## GLYMA_17G126700 (MI domain-containing protein) in Glycine max

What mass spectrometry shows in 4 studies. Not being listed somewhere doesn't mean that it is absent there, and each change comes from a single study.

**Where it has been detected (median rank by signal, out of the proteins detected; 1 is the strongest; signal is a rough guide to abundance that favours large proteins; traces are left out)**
- root; #810 of 5500 (1 study)
- seed; #770 of 3500 (1 study)
- radicle; #870 of 3100 (1 study)
- alternative protein food; #1200 of 4300 (1 study)